== Mus musculus Platelet glycoprotein VI (Gp6) ==

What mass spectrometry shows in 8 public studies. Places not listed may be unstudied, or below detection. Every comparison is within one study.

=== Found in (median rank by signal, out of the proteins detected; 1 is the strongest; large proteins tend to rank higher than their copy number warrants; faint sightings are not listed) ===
blood serum [rank 320 of 520 (1 study)]
urine [rank 410 of 640 (1 study)]
spleen [rank 4900 of 8100 (3 studies, 3900 to 5400)]
bone marrow [rank 5000 of 7600 (2 studies, 4200 to 5900)]

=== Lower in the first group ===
H. pylori gavage (4 weeks) vs water gavage, in serum of mice: 1.6x (n=6)

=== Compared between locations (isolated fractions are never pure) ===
lung vs liver, ZT7, in Mus musculus nuclear extract: quantified only in Lung ZT7 (n=3)
lung vs liver, ZT10, in Mus musculus nuclear extract: quantified only in Lung ZT10 (n=3)